BMP5 – Bone morphogenetic protein 5, Homo sapiens

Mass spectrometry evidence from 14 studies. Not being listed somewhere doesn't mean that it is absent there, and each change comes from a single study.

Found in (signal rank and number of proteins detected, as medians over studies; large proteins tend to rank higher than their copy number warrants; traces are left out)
  cardiac organoids  rank 1800 of 5200 (2 studies, 1600 to 2000)
  iPSC-derived cardiomyocytes  rank 2400 of 4600 (2 studies, 2000 to 2700)
  heart  rank 1900 of 2800 (1 study)
  iPSC-derived cardioids  rank 2500 of 4600 (1 study)
  midbrain organoids  rank 4100 of 6300 (1 study)
  iPSC-derived cardiac cells  rank 4700 of 6800 (1 study)

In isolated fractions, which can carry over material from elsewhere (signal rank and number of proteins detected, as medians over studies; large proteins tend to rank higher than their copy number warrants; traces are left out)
  iPSC-derived cardiomyocytes, culture medium  rank 420 of 1500 (1 study)

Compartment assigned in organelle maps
  nucleus (UniProt gives secreted)  NCI-H1568 cells
  endoplasmic reticulum (UniProt gives secreted)  U2OS cells

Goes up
  human iPSC-derived cardiomyocytes; day 60 vs day 5 of maturation, wild type: 6.5-fold (n=3)
  human iPSC-derived cardiomyocytes; day 60 vs day 5 of maturation, cTnC D65A mutant: 13-fold (n=3)

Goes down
  engineered cardiac microtissues from human embryonic stem cell-derived cardiomyocytes and fibroblasts; hESC-macrophage engraftment vs no macrophages, day 3: 2.6-fold (n=7)
  engineered cardiac microtissues from human embryonic stem cell-derived cardiomyocytes and fibroblasts; hESC-macrophage engraftment vs no macrophages, day 14: 1.8-fold (n=9)
  early-stage non-small cell lung cancer tumours; large cell carcinoma vs adenocarcinoma: 1.4-fold (n=22)